Cdk1, Cyclin-dependent kinase 1 in Mus musculus (entries 1 to 172 of 345)

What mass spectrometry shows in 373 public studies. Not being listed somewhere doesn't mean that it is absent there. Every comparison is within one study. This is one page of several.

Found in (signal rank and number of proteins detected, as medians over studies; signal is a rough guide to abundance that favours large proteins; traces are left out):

retinal progenitor cells [no. 58 of 4700 (1 study)]
NSC-34 cells [no. 130 of 6300 (1 study)]
thoracic aorta [no. 210 of 7900 (1 study)]
lung adenocarcinoma cells [no. 260 of 5500 (1 study)]
MEF cells [no. 270 of 5100 (1 study)]
pancreatic cancer organoids [no. 270 of 5100 (1 study)]
MPC3 cells [no. 210 of 2500 (1 study)]
posterior presomitic mesoderm [no. 360 of 7400 (1 study)]
anterior presomitic mesoderm [no. 380 of 7500 (1 study)]
somites [no. 380 of 7500 (1 study)]
GT1-7 cells [no. 270 of 3700 (1 study)]
neocortex [no. 320 of 5100 (1 study)]
N9 microglia [no. 360 of 6300 (1 study)]
Pfa1 cells [no. 300 of 4100 (1 study)]
CLU177 cells [no. 310 of 4100 (1 study)]
MII oocytes [no. 350 of 5200 (3 studies, 340 to 460)]
lung tumor-derived cells [no. 210 of 1800 (1 study)]
mIMCD-3 cells [no. 360 of 5100 (2 studies, 290 to 440)]
head [no. 400 of 5800 (1 study)]
blood progenitor cells [no. 480 of 8300 (1 study)]
late 2-cell embryo [no. 390 of 5200 (2 studies, 320 to 460)]
late 1-cell embryo [no. 400 of 5200 (2 studies, 320 to 470)]
small cell lung cancer cells [no. 420 of 5700 (1 study)]
cytotoxic T cells [no. 450 of 6600 (5 studies, 390 to 820)]
Hepa 1-6 cells [no. 460 of 6100 (2 studies, 150 to 780)]
B16-F10 cells [no. 510 of 7400 (1 study)]
pancreatic epithelial cells [no. 440 of 5400 (1 study)]
CT26 cells [no. 280 of 2100 (1 study)]
tenocytes [no. 480 of 6200 (1 study)]
neuroblastoma tumor [no. 560 of 8200 (2 studies, 510 to 610)]
full-grown oocytes [no. 360 of 3200 (2 studies, 320 to 410)]
muscle satellite cells [no. 340 of 2700 (1 study)]
tail tendon [no. 330 of 2300 (1 study)]
E0771 cells [no. 530 of 6000 (1 study)]
Ba/F3 cells [no. 490 of 4900 (3 studies, 460 to 590)]
cardiac outflow tract [no. 550 of 6200 (1 study)]
embryo [no. 510 of 5400 (2 studies, 480 to 540)]
metaphase II oocytes [no. 290 of 1600 (1 study)]
hematopoietic progenitor cells [no. 580 of 6600 (1 study)]
pluripotent stem cells [no. 600 of 7000 (1 study)]
primary myoblasts [no. 510 of 5000 (2 studies, 400 to 630)]
C2C12 cells [no. 560 of 6100 (2 studies, 390 to 740)]
CD8+ T cells [no. 600 of 6800 (14 studies, middle half 430 to 1100)]
1-cell embryo [no. 330 of 2000 (2 studies, 280 to 370)]
muscle stem cells [no. 610 of 6900 (1 study)]
embryonic fibroblasts [no. 520 of 5000 (25 studies, middle half 330 to 790)]
spinal cord neural stem cells [no. 540 of 5400 (1 study)]
NIH-3T3 cells [no. 510 of 4600 (8 studies, middle half 220 to 830)]
neural stem cells [no. 480 of 4000 (3 studies, 290 to 1000)]
blastocyst [no. 490 of 4200 (5 studies, 260 to 730)]
oocytes and preimplantation embryos [no. 390 of 2600 (1 study)]
embryonic stem cells [no. 540 of 4900 (25 studies, middle half 390 to 660)]
Pfa1 embryonic fibroblasts [no. 340 of 1900 (1 study)]
morula [no. 400 of 2400 (4 studies, 260 to 820)]
T-cell blasts [no. 520 of 4100 (1 study)]
LM3 cells [no. 640 of 5800 (1 study)]
4-cell embryo [no. 350 of 1700 (4 studies, 250 to 440)]
MutuDC cells [no. 690 of 6400 (1 study)]
2-cell embryo [no. 380 of 1800 (2 studies, 280 to 480)]
KPK cells [no. 540 of 3700 (1 study)]
bone marrow inflammatory monocytes [no. 730 of 6700 (1 study)]
BV-2 cells [no. 700 of 6100 (4 studies, 450 to 1100)]
neural progenitor cells [no. 440 of 2400 (3 studies, 430 to 640)]
oocytes [no. 410 of 2000 (7 studies, 47 to 1800)]
AML12 cells [no. 600 of 4100 (3 studies, 550 to 1200)]
immortalized macrophages [no. 660 of 4900 (1 study)]
fibroblasts [no. 760 of 6400 (2 studies, 410 to 1100)]
8-cell embryo [no. 410 of 1900 (4 studies, 230 to 530)]
germinal vesicle oocytes [no. 590 of 3800 (2 studies, 290 to 890)]
ovary [no. 800 of 6900 (2 studies, 420 to 1200)]
fetal liver HSPCs [no. 600 of 3800 (1 study)]
thymus [no. 860 of 7800 (3 studies, 590 to 1200)]
ML-1 cells [no. 820 of 7000 (1 study)]
Hoxb8 progenitor cells [no. 700 of 4800 (1 study)]
RAW264.7 cells (Mus musculus with Streptococcus suis) [no. 540 of 2800 (1 study)]
kidney medullary cells [no. 670 of 4200 (1 study)]
Neuro-2a cells [no. 760 of 5200 (4 studies, 310 to 1100)]
gastruloids [no. 750 of 5000 (1 study)]
NCU10K cells [no. 630 of 3600 (1 study)]
bone marrow [no. 710 of 4400 (4 studies, 610 to 950)]
bone marrow pro/pre-B cells [no. 690 of 4200 (1 study)]
γδT17 cells [no. 840 of 6100 (1 study)]
J774A.1 cells [no. 830 of 5900 (1 study)]
spermatogonia [no. 850 of 5900 (2 studies, 760 to 940)]
pre-B cells [no. 600 of 3000 (2 studies, 230 to 980)]
leukemia stem cells [no. 870 of 6100 (2 studies, 460 to 1300)]
C2C12 myoblasts [no. 460 of 1700 (1 study)]
microglia [no. 830 of 5500 (4 studies, 380 to 4400)]
3T3-L1 adipocytes [no. 630 of 3000 (1 study)]
femur [no. 720 of 3700 (2 studies, 110 to 1300)]
BMA3.1A7 cells [no. 880 of 5500 (1 study)]
immortalized bone marrow-derived macrophages [no. 790 of 4400 (5 studies, 270 to 1700)]
IMG microglial cells [no. 1100 of 7700 (2 studies, 1000 to 1100)]
lymph node T cells [no. 1000 of 7000 (1 study)]
preCFU-E bone marrow progenitors [no. 820 of 4400 (1 study)]
CGR8 cells [no. 950 of 6000 (1 study)]
AML cells [no. 950 of 5600 (1 study)]
intestinal organoids [no. 860 of 4600 (3 studies, 790 to 1800)]
iKras PDAC cells [no. 910 of 5100 (1 study)]
bone marrow-derived dendritic cells [no. 750 of 3200 (1 study)]
osteoclasts [no. 790 of 3400 (1 study)]
Th2 cells [no. 1200 of 7200 (2 studies, 800 to 1600)]
embryo head [no. 1200 of 7400 (1 study)]
T cells [no. 1200 of 6800 (2 studies, 630 to 1700)]
pancreatic cancer cells [no. 1200 of 7100 (1 study)]
embryonic cerebral cortex [no. 1100 of 6200 (2 studies, 970 to 1300)]
preMegE bone marrow progenitors [no. 940 of 4200 (1 study)]
colon (Mus musculus with Citrobacter rodentium) [no. 1000 of 4700 (1 study)]
bone marrow monocytes [no. 950 of 4100 (1 study)]
cortical projection neurons [no. 570 of 1400 (1 study)]
KP-1 cells [no. 910 of 3600 (1 study)]
RIL-175 cells [no. 660 of 1900 (1 study)]
activated T cells [no. 730 of 2300 (1 study)]
spermatocytes [no. 1300 of 7000 (1 study)]
spleen [no. 1400 of 7500 (9 studies, middle half 860 to 2500)]
B cells [no. 1400 of 7500 (1 study)]
C2C12 myotubes [no. 990 of 3800 (3 studies, 720 to 1800)]
RAW264.7 cells [no. 1200 of 5100 (4 studies, 650 to 1500)]
CD4+ T cells [no. 1400 of 7100 (7 studies, 520 to 4000)]
mammary tumor cells [no. 860 of 2800 (2 studies, 210 to 1500)]
activated splenocytes [no. 1200 of 5000 (1 study)]
cortical astrocytes [no. 1300 of 6500 (1 study)]
back skin [no. 1000 of 3600 (1 study)]
bEnd.3 cells [no. 1200 of 5300 (2 studies, 1200 to 1300)]
cecal submucosal edema [no. 790 of 2100 (1 study)]
hepatoma cells [no. 1600 of 8600 (1 study)]
Th17 cells [no. 1200 of 4600 (2 studies, 470 to 1900)]
calvaria [no. 1200 of 4600 (1 study)]
pericytes [no. 1300 of 5000 (1 study)]
testis [no. 1500 of 6600 (6 studies, 790 to 2600)]
forearm bone [no. 1500 of 6400 (1 study)]
pelvis [no. 1500 of 6100 (1 study)]
bone marrow-derived macrophages [no. 1400 of 5600 (8 studies, middle half 910 to 1900)]
LLC cells [no. 1400 of 5500 (1 study)]
cortical thymic epithelial cells [no. 1100 of 2900 (1 study)]
reticulocytes [no. 880 of 2000 (1 study)]
lineage-negative bone marrow cells [no. 1300 of 4000 (1 study)]
cortical cultures [no. 1400 of 4200 (1 study)]
mini-oocytes [no. 1700 of 6000 (1 study)]
MIN6 cells [no. 1600 of 5600 (2 studies, 900 to 2300)]
jejunum [no. 1800 of 6700 (2 studies, 1600 to 2000)]
TtT/GF cells [no. 970 of 2000 (1 study)]
B16 cells [no. 1700 of 5600 (1 study)]
cortical cultures (Mus musculus with Human alphaherpesvirus 1) [no. 1400 of 4100 (1 study)]
colon crypt stem cells [no. 910 of 1600 (1 study)]
colon [no. 2000 of 7500 (5 studies, 140 to 2700)]
round spermatids [no. 1800 of 6100 (2 studies, 960 to 2600)]
forepaw [no. 1400 of 3500 (1 study)]
granulosa cells [no. 1300 of 3200 (1 study)]
lung tumor [no. 1700 of 5000 (2 studies, 530 to 2900)]
Paneth cells [no. 1700 of 4600 (1 study)]
skin fibroblasts [no. 1800 of 5400 (1 study)]
Hoxb8-FL cells [no. 1300 of 2600 (1 study)]
Hoxb8-derived macrophages [no. 1800 of 5100 (2 studies, 1800 to 1900)]
lens [no. 1400 of 3100 (2 studies, 1400 to 1500)]
LSK hematopoietic stem and progenitor cells [no. 1000 of 1500 (1 study)]
Paneth cells (Mus musculus with Salmonella enterica) [no. 1800 of 4600 (1 study)]
cardiac endothelial cells [no. 1200 of 2100 (1 study)]
induced regulatory T cells [no. 1700 of 3800 (1 study)]
lung fibroblasts [no. 2400 of 7100 (1 study)]
MH22a cells [no. 2300 of 6300 (1 study)]
spleen T cells [no. 1700 of 3300 (1 study)]
macrophages [no. 2200 of 5500 (2 studies, 1600 to 2700)]
cancer-associated fibroblasts [no. 2200 of 5500 (1 study)]
Hoxb8-derived neutrophils [no. 1900 of 3900 (1 study)]
mast cells [no. 2500 of 6600 (1 study)]
cortical neurons [no. 2200 of 5200 (4 studies, 1400 to 3500)]
small intestine epithelium [no. 2000 of 4200 (2 studies, 1800 to 2200)]
heart left ventricle [no. 1800 of 2900 (1 study)]
lung [no. 2800 of 7000 (3 studies, 2500 to 3700)]
small intestine [no. 2600 of 6000 (2 studies, 2600 to 2700)]
spinal cord stem cell cultures [no. 2400 of 4900 (1 study)]